## Metabolite changes in PGM1-deficient versus wild-type human iPSC-derived cardiomyocytes

Phosphoglucomutase 1 (PGM1) interconverts glucose-6-phosphate and glucose-1-phosphate. This links glycolysis to glycogen metabolism and to the UDP-sugars used in glycosylation. Cardiomyocytes were derived from induced pluripotent stem cells of individuals with PGM1-CDG and from wild-type controls, then kept in glucose medium for 48 hours before metabolite extraction and negative-mode LC-MS.

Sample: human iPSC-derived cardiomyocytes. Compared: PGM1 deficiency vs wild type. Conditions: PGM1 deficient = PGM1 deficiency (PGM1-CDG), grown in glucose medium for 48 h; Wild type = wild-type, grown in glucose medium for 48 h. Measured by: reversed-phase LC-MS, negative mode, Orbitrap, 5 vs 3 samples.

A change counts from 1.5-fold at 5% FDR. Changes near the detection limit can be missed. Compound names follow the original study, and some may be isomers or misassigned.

Of 88 compounds tested, none was higher and 1 lower in “PGM1 deficient” than in “Wild type”.

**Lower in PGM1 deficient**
UTP: 2.5-fold, q=0.05

UTP is lower in the PGM1-deficient cells. UTP is the nucleotide that combines with glucose-1-phosphate to make UDP-glucose, and its reduction also fits a broader energy shortfall. The cell lines come from different individuals, so genetic background beyond PGM1 may contribute.